Fatty acid synthase subunit beta (CTHT_0037750), Chaetomium thermophilum [G0S867]

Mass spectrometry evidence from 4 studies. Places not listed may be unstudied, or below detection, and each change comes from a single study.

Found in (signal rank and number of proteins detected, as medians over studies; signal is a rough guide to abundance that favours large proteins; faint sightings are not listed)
- mycelium: #18 of 3700 (1 study)
- cultured cells: #200 of 5000 (1 study)

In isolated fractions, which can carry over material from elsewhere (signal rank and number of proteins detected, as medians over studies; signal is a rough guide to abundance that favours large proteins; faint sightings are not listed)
- cultured cells, high-molecular-weight SEC fractions: #52 of 3000 (1 study)

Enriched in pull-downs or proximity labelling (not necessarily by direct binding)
- SND3-TwinStrep/CCDC47-FLAG pull-down vs wild-type control pull-down, both in the ribosome-pellet fraction [ribosome-pellet fraction of anti-FLAG pull-downs from Chaetomium thermophilum membranes]: 2-fold (n=4)